**Sus scrofa L antigen family member 3 (LAGE3)**

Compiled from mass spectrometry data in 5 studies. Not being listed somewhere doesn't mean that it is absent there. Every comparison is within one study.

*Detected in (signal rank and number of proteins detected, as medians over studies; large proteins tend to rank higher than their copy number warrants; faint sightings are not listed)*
* distal colon: no. 1600 of 3200 (1 study)
* pancreas: no. 2300 of 6000 (1 study)
* skeletal muscle: no. 1900 of 3000 (1 study)
* duodenum: no. 2100 of 3500 (1 study)
* peripheral blood mononuclear cells: no. 1900 of 2800 (1 study)
* ileum: no. 2200 of 3300 (1 study)
* lung: no. 4000 of 6100 (1 study)